## Plasma protein profile of 3-month-old wild-type littermate controls for hTau mice

This sample is plasma from young (3-month-old) male wild-type mice, used as littermate controls for hTau mice. hTau mice express the human tau gene in place of mouse tau and develop age-related tau pathology. Abundant albumin and hemoglobin were only partly removed by a solvent-based fractionation before trypsin digestion and isobaric tag labelling.

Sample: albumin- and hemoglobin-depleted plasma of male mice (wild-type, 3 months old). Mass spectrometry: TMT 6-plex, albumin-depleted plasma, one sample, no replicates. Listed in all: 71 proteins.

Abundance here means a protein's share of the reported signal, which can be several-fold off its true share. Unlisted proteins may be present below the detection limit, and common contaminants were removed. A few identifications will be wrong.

| rank | symbol | description | share (ppm) |
| --- | --- | --- | --- |
| 1 | Alb | Albumin | 210000 |
| 2 | Serpina1d | Alpha-1-antitrypsin 1-4 | 170000 |
| 3 | Apoa1 | Apolipoprotein A-I | 95000 |
| 4 | Hpx | Hemopexin | 76000 |
| 5 | Serpina1a | Alpha-1-antitrypsin 1-1 | 50000 |
| 6 | Tf | Serotransferrin | 43000 |
| 7 | Ces1c | Carboxylesterase 1C | 33000 |
| 8 | Hba | Hemoglobin subunit alpha | 29000 |
| 9 | Serpina3k | Serine protease inhibitor A3K | 29000 |
| 10 | Serpina1e | Alpha-1-antitrypsin 1-5 | 28000 |
| 11 | Hbbt1 | Beta-globin | 27000 |
| 12 | Kng1 | Kininogen-1 | 25000 |
| 13 | Ahsg | Alpha-2-HS-glycoprotein | 23000 |
| 14 | Serpinc1 | Antithrombin-III | 20000 |
| 15 | Mug1 | Murinoglobulin-1 | 14000 |
| 16 | Apoa4 | Apolipoprotein A-IV | 13000 |
| 17 | Orm1 | Alpha-1-acid glycoprotein 1 | 12000 |
| 18 | Gc | Vitamin D-binding protein | 12000 |
| 19 | Serpinf2 | Alpha-2-antiplasmin | 12000 |
| 20 | Ttr | Transthyretin | 11000 |
| 21 | Hp | Haptoglobin | 9600 |
| 22 | Apoc1 | Apolipoprotein C-I | 7200 |
| 23 | Ighm | Immunoglobulin heavy constant mu | 4100 |
| 24 | Ighg2c | Protein Ighg2c | 4100 |
| 25 | Clu | Clusterin | 3400 |
| 26 | Pzp | Pregnancy zone protein | 3100 |
| 27 | Serpina1b | Alpha-1-antitrypsin 1-2 | 3000 |
| 28 | Igkc | Immunoglobulin kappa constant | 2900 |
| 29 | Serpina6 | Corticosteroid-binding globulin | 2800 |
| 30 | Ighv1-22 | Protein Ighv1-22 | 2600 |
| 31 | H2-Q10 | H-2 class I histocompatibility antigen, Q10 alpha chain | 2400 |
| 32 | Ighg1 | Ig gamma-1 chain C region, membrane-bound form | 1600 |
| 33 | Afm | Afamin | 1500 |
| 34 | Apoc3 | Apolipoprotein C-III | 1300 |
| 35 | Ighv1-26 | MCG114299 | 1200 |
| 36 | Cpn2 | Carboxypeptidase N subunit 2 | 1100 |
| 37 | Ighg2b | Immunoglobulin heavy constant gamma 2B | 960 |
| 38 | Lum | Lumican | 880 |
| 39 | Hrg | Histidine-rich glycoprotein | 870 |
| 40 | Azgp1 | Zinc-alpha-2-glycoprotein | 850 |
| 41 | Cfi | Complement factor I | 740 |
| 42 | P01643 | Ig kappa chain V-V region MOPC 173 | 740 |
| 43 | Fetub | Fetuin-B | 710 |
| 44 | Apoh | Beta-2-glycoprotein 1 | 700 |
| 45 | Serping1 | Plasma protease C1 inhibitor | 660 |
| 46 | Rbp4 | Retinol-binding protein 4 | 460 |
| 47 | Cfd | Complement factor D | 430 |
| 48 | P03987 | Ig gamma-3 chain C region | 380 |
| 49 | Serpina7 | Thyroxine-binding globulin | 370 |
| 50 | Fn1 | Fibronectin | 370 |
| 51 | Serpina3n | Serine protease inhibitor A3N | 320 |
| 52 | Il1rap | Interleukin-1 receptor accessory protein | 320 |
| 53 | Plg | Plasminogen | 290 |
| 54 | Cfh | Complement factor H | 280 |
| 55 | C9 | Complement component C9 | 280 |
| 56 | F2 | Prothrombin | 280 |
| 57 | Lifr | Leukemia inhibitory factor receptor | 270 |
| 58 | Lrg1 | Leucine-rich HEV glycoprotein | 240 |
| 59 | Apoa2 | Apolipoprotein A-II | 240 |
| 60 | F12 | Coagulation factor XII | 210 |
| 61 | Itih4 | Inter alpha-trypsin inhibitor, heavy chain 4 | 200 |
| 62 | Klkb1 | Plasma kallikrein | 180 |
| 63 | Vtn | Vitronectin | 170 |
| 64 | Igha | Protein Igha | 140 |
| 65 | Apom | Apolipoprotein M | 140 |
| 66 | B2m | Beta-2-microglobulin | 100 |
| 67 | Apoc4 | Apolipoprotein C-IV | 69 |
| 68 | C4bpa | C4b-binding protein | 56 |
| 69 | Igkv5-39 | Protein Igkv5-39 | 56 |
| 70 | Pltp | Phospholipid transfer protein | 30 |
| 71 | Cd5l | CD5 antigen-like | 4.3 |

Albumin and alpha-1-antitrypsin 1-4 lead the list, followed by apolipoprotein A-I, hemopexin and transferrin. This is the usual hepatic secretory signature of plasma. Globin chains persist because the depletion method is incomplete.